Lipids of the hippocampus in aged C57BL/6N mice (reversed-phase positive mode) (1 to 317 of 635)

The left and right hippocampus were dissected from 92-week-old wild-type C57BL/6N mice of both sexes after saline perfusion. Lipids were extracted with methanol and MTBE and measured by reversed-phase liquid chromatography with positive-mode electrospray mass spectrometry.

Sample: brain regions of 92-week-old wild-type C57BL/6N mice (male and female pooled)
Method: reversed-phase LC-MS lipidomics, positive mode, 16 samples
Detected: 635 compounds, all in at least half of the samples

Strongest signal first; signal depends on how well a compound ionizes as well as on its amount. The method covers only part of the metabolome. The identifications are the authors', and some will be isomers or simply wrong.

| rank | compound |
| --- | --- |
| 1 | PC 16:0_18:1 |
| 2 | PC 16:0_16:0 |
| 3 | PC 18:0_20:4 |
| 4 | PC 16:0_18:0 |
| 5 | SM 18:1;O2/18:0 |
| 6 | PC 16:0_22:6 |
| 7 | PC 18:1_20:4 |
| 8 | PC 18:1_18:1 |
| 9 | PC 18:0_22:6 |
| 10 | PC 16:0_16:1 |
| 11 | PE 38:6 |
| 12 | PC 18:1_22:6 |
| 13 | PC 16:0_18:2 |
| 14 | SM 18:2;O2/18:0 |
| 15 | PC 14:0_16:0 |
| 16 | PC O-32:0 |
| 17 | PC O-34:1 or PC P-34:0 |
| 18 | Cer 18:1;O2/18:0 |
| 19 | PE O-37:1 or PE P-37:0 |
| 20 | PE P-38:4 or PE O-38:5 |
| 21 | PC 16:0_20:3 |
| 22 | DG 18:0_20:4 |
| 23 | PC 16:0_22:4 |
| 24 | SM 42:2;O2 |
| 25 | PE P-18:1_22:4 or PE O-18:2_22:4 |
| 26 | PE 36:4 |
| 27 | SM 18:1;O2/16:0 |
| 28 | PE 18:1_18:1 |
| 29 | PC P-32:0 or PC O-32:1 |
| 30 | Cer 18:2;O2/18:0 |
| 31 | PC 18:0_22:4 |
| 32 | PE O-18:1_22:4 or PE P-18:0_22:4 |
| 33 | PE P-18:1_16:0 or PE O-18:2_16:0 |
| 34 | Cholesterol |
| 35 | HexCer 18:1;O2/24:1 |
| 36 | PE 18:0_22:4 |
| 37 | PC 17:0_18:1 |
| 38 | PE P-36:1 or PE O-36:2 |
| 39 | SM 20:1;O2/18:0 |
| 40 | GlcCer 18:1;O2/24:1 |
| 41 | PC 18:1_18:2 |
| 42 | PE P-36:4 or PE O-36:5 |
| 43 | PE P-18:1_20:1 or PE O-18:2_20:1 |
| 44 | DG 18:0_18:1 |
| 45 | PC 18:0_20:1 |
| 46 | PC 16:0_17:1 |
| 47 | PC 18:1_20:1 |
| 48 | PC 20:1_20:4 |
| 49 | PC 31:1 |
| 50 | PC 15:0_16:0 |
| 51 | HexCer 18:2;O2/24:1 |
| 52 | SHexCer 18:1;O2/24:1 |
| 53 | PE O-38:6 or PE P-38:5 |
| 54 | SM 15:0;O2/21:0 |
| 55 | HexCer 18:1;O2/22:0 |
| 56 | GlcCer 42:1;O2 |
| 57 | PC O-34:0 |
| 58 | HexCer 18:1;O2/18:0 |
| 59 | LPC 18:1 |
| 60 | PS 18:1_18:1 |
| 61 | LPE 22:6 |
| 62 | SM 18:1;O2/22:0 |
| 63 | HexCer 18:1;O2/20:0 |
| 64 | PS 18:0_22:4 |
| 65 | LPC 16:0 |
| 66 | HexCer 18:1;O2/23:0 |
| 67 | PC 36:1 |
| 68 | DG 16:0_18:1 |
| 69 | HexCer 18:1;O2/24:2 |
| 70 | PC 18:1_20:3 |
| 71 | PI 36:4 |
| 72 | PE O-37:2 or PE P-37:1 |
| 73 | PC 17:0_20:4 |
| 74 | HexCer 18:2;O2/22:0 |
| 75 | PC 20:1_20:1 |
| 76 | PC O-38:1 or PC P-38:0 |
| 77 | CAR 16:0 |
| 78 | PC 20:4_22:6 |
| 79 | PC 16:0_22:5 |
| 80 | Cer 18:1;O2/24:1 |
| 81 | PC 18:0_18:0 |
| 82 | LPE 18:1 |
| 83 | PC O-36:3 or PC P-36:2 |
| 84 | HexCer d41:2 |
| 85 | HexCer 19:1;O2/24:1 |
| 86 | HexCer 18:1;O2/26:5 |
| 87 | SM 40:2;O2 |
| 88 | PC 18:2_20:4 |
| 89 | PC 38:3 |
| 90 | PC 37:1 |
| 91 | PC 16:0_24:4 |
| 92 | Cer 20:1;O2/18:0 |
| 93 | PI 34:0 |
| 94 | PC O-36:4 or PC P-36:3 |
| 95 | PE 18:0_22:5 |
| 96 | PC 42:7 |
| 97 | PS 22:4_22:6 |
| 98 | PC 20:2_20:4 |
| 99 | DG 16:0_20:4 |
| 100 | PC 38:2 |
| 101 | PC O-34:2 or PC P-34:1 |
| 102 | PE 18:1_20:3 |
| 103 | LPE 18:0 |
| 104 | PC 36:4 |
| 105 | PC 20:4_20:4 |
| 106 | PE O-38:5 or PE P-38:4 |
| 107 | PE O-42:11 |
| 108 | PC 16:1_20:4 |
| 109 | PE 18:0_20:3 |
| 110 | PC 18:0_20:3 |
| 111 | PC 22:0_18:1 |
| 112 | PE 44:12 |
| 113 | DG 18:1_20:4 |
| 114 | PE P-18:1_20:2 or PE O-18:2_20:2 |
| 115 | PE O-40:10 or PE P-40:9 |
| 116 | PE O-39:5 or PE P-39:4 |
| 117 | SM 36:1;O2 |
| 118 | PE P-36:3 or PE O-36:4 |
| 119 | PE O-34:1 |
| 120 | PE P-18:1_20:3 or PE O-18:2_20:3 |
| 121 | PC 22:6_22:6 |
| 122 | PE 18:1_18:2 |
| 123 | PC 34:0 |
| 124 | PE 18:0_20:1 |
| 125 | SM 18:1;O2/23:0 |
| 126 | Sphingosine |
| 127 | PS 22:6_22:6 |
| 128 | TG 16:0_16:0_18:1 |
| 129 | PE 18:1_20:1 |
| 130 | Cer 18:1;O2/23:0 |
| 131 | LPC 20:4 |
| 132 | CAR 18:1 |
| 133 | PC 37:2 |
| 134 | SHexCer 18:1;O2/24:1;O |
| 135 | PE O-42:9 or PE P-42:8 |
| 136 | PC 17:1_18:1 |
| 137 | DG 18:0_18:0 |
| 138 | PC P-38:6 or PC O-38:7 |
| 139 | TG 16:0_17:1_18:1 |
| 140 | DG 18:2_20:4 |
| 141 | DG 16:0_18:0 |
| 142 | PC 17:0_22:6 |
| 143 | SHexCer 18:1;O2/24:0;O |
| 144 | DG 34:1 |
| 145 | TG 50:0 |
| 146 | DG 18:0_22:6 |
| 147 | SM 40:0;O3 |
| 148 | PC O-36:2 or PC P-36:1 |
| 149 | PC 18:0_24:4 |
| 150 | SM 42:0;O2 |
| 151 | HexCer 18:0;O2/24:1 |
| 152 | PE O-42:10 |
| 153 | DG 18:1_18:1 |
| 154 | SM 38:0;O3 |
| 155 | PC 37:0 |
| 156 | TG 16:0_18:0_18:1 |
| 157 | TG 14:0_16:0_18:0 |
| 158 | SHexCer 18:1;O2/24:0 |
| 159 | PC 41:2 |
| 160 | PG 16:0_18:1 |
| 161 | PE P-18:1_22:5 or PE O-18:2_22:5 |
| 162 | SM 42:1;O2 |
| 163 | PE P-16:0_24:4 or PE O-16:1_24:4 |
| 164 | CAR 14:0 |
| 165 | PE 16:1_18:1 |
| 166 | LPE 20:1 |
| 167 | PC O-38:6 |
| 168 | PC 16:0_17:0 |
| 169 | PE P-38:5 or PE O-38:6 |
| 170 | LPC 18:0 |
| 171 | PE O-40:6 or PE O-40:7 |
| 172 | HexCer 18:0;O3/21:1;O |
| 173 | PE 42:10 |
| 174 | PC 16:1_22:6 |
| 175 | PC O-36:1 or PC P-36:0 |
| 176 | PC 36:5 |
| 177 | PC 18:0_22:5 |
| 178 | PE P-18:1_22:1 or PE O-18:2_22:1 |
| 179 | PE O-40:4 |
| 180 | PI 40:6 |
| 181 | PS 38:5 |
| 182 | CAR 18:0 |
| 183 | PC 20:0_20:4 |
| 184 | PC O-32:1 or PC P-32:0 |
| 185 | BMP 22:6_22:6 |
| 186 | PC 18:0_24:6 |
| 187 | DG 18:0_20:1 |
| 188 | PE 19:0_18:1 |
| 189 | PI 38:6 |
| 190 | PS 18:0_20:1 |
| 191 | DG 18:0_22:4 |
| 192 | PS 38:3 |
| 193 | PC 18:1_24:1 |
| 194 | DG 16:0_16:0 |
| 195 | TG 16:0_18:1_18:1 |
| 196 | PC 36:2 |
| 197 | PE 16:1_20:4 |
| 198 | PE O-36:1 |
| 199 | SHexCer 18:1;O2/24:2 |
| 200 | PC O-39:7 or PC P-39:6 |
| 201 | PE O-40:8 |
| 202 | SM 34:0;O2 |
| 203 | PC 41:5 |
| 204 | PG 18:2_18:2 |
| 205 | PC 21:0_18:1 |
| 206 | LPE 20:4 |
| 207 | PC 38:5 |
| 208 | DG 18:0_20:3 |
| 209 | PE O-40:9 |
| 210 | PE 16:0_22:5 |
| 211 | PC O-38:5 |
| 212 | PC 24:0_18:1 |
| 213 | PE O-40:5 or PE P-40:4 |
| 214 | LPE 16:0 |
| 215 | TG 16:0_18:1_22:6 |
| 216 | Cer 34:1;O2 |
| 217 | HexCer 18:1;O2/25:0 |
| 218 | SM 38:0;O2 |
| 219 | HexCer 18:2;O2/23:0 |
| 220 | PC 38:1 |
| 221 | HexCer 18:2;O2/20:0 |
| 222 | PC O-30:0 |
| 223 | PE P-20:0_20:4 or PE O-20:1_20:4 |
| 224 | TG 16:0_16:0_22:6 |
| 225 | PE 16:0_20:3 |
| 226 | HexCer 18:1;O2/22:1 |
| 227 | Cer 41:1;O2 |
| 228 | SHexCer 18:1;O2/23:0 |
| 229 | Cer 42:1;O2 |
| 230 | DG 18:0_18:2 |
| 231 | HexCer 16:2;O2/24:0 |
| 232 | PC O-40:7 or PC P-40:6 |
| 233 | SHexCer 18:1;O2/22:0 |
| 234 | PE 17:0_20:4 |
| 235 | PC 22:1_20:4 |
| 236 | PE O-18:2_20:4 or PE P-18:1_20:4 |
| 237 | TG 16:0_18:0_20:0 |
| 238 | PC 38:4 |
| 239 | HexCer 18:0;O2/24:2 |
| 240 | LPE O-18:1 or LPE P-18:0 |
| 241 | PC 16:0_18:3 |
| 242 | DG 18:1_20:1 |
| 243 | PS 40:2 |
| 244 | LPC 22:6 |
| 245 | Cer 18:0;O2/18:0 |
| 246 | CAR 20:4 |
| 247 | PI 36:1 |
| 248 | SM 39:1;O2 |
| 249 | SM 36:2;O3 |
| 250 | PS 40:1 |
| 251 | PE 42:7 |
| 252 | PS 40:7 |
| 253 | TG 16:0_18:0_22:6 |
| 254 | Cer 18:2;O2/20:0 |
| 255 | PE 40:7 |
| 256 | PS 44:12 |
| 257 | HexCer d42:3 |
| 258 | PE 40:6 |
| 259 | SM 18:2;O2/20:0 |
| 260 | PI 38:4 |
| 261 | TG 56:7 |
| 262 | PC O-38:3 or PC P-38:2 |
| 263 | SHexCer 18:1;O2/22:1 |
| 264 | TG 18:0_18:1_18:1 |
| 265 | HexCer 37:0;O3 |
| 266 | PC 35:0 |
| 267 | HexCer 18:1;O2/24:0 |
| 268 | SM 42:0;O3 |
| 269 | PC O-42:4 or PC P-42:3 |
| 270 | PC 23:0_18:1 |
| 271 | PE O-22:4 or PE P-22:3 |
| 272 | SM 43:2;O2 |
| 273 | PC 42:6 |
| 274 | PC O-38:4 or PC P-38:3 |
| 275 | PC 39:5 |
| 276 | HexCer d43:3 |
| 277 | DG 16:0_22:4 |
| 278 | PE P-16:0_16:1 |
| 279 | PE P-36:2 or PE O-36:3 |
| 280 | SHexCer 18:1;O2/25:1 |
| 281 | PE 18:0_24:4 |
| 282 | PE O-33:1 or PE P-33:0 |
| 283 | PC O-36:0 |
| 284 | LPE O-18:2 |
| 285 | PC 40:7 |
| 286 | PC O-38:5 or PC P-38:4 |
| 287 | HexCer 19:2;O2/24:0 |
| 288 | PC 42:5 |
| 289 | PE 16:1_22:6 |
| 290 | SM 42:1;O3 |
| 291 | Hex2Cer 18:1;O2/18:0 |
| 292 | HexCer 18:1;O2/16:0 |
| 293 | PC 18:2_18:2 |
| 294 | PE 41:6 |
| 295 | HexCer 18:0;O2/22:0 |
| 296 | PI-Cer d38:4;O |
| 297 | PG 16:0_16:0 |
| 298 | TG 16:0_18:0_20:1 |
| 299 | PS 38:2 |
| 300 | PC 14:0_20:4 |
| 301 | Cer 40:1;O2 |
| 302 | PC 42:9 |
| 303 | PE 17:0_18:1 |
| 304 | PS 42:10 |
| 305 | PC 24:1_20:4 |
| 306 | PE P-38:0 or PE O-38:1 |
| 307 | Sphinganine |
| 308 | PE O-36:4 or PE P-36:3 |
| 309 | PC P-40:7 or PC O-40:8 |
| 310 | HexCer 18:2;O2/18:0 |
| 311 | PE 42:9 |
| 312 | PC 58:6 |
| 313 | Cer 18:2;O2/24:1 |
| 314 | PE 21:1 |
| 315 | PE P-37:1 or PE O-37:2 |
| 316 | PE P-40:3 or PE O-40:4 |
| 317 | PC 35:2 |

Phosphatidylcholines dominate, with the arachidonic acid species PC 18:0_20:4 among the top few. Myelin cerebrosides and sulfatides are present but rank lower than in white-matter-rich regions. Positive mode under-represents PE, PS and cholesterol.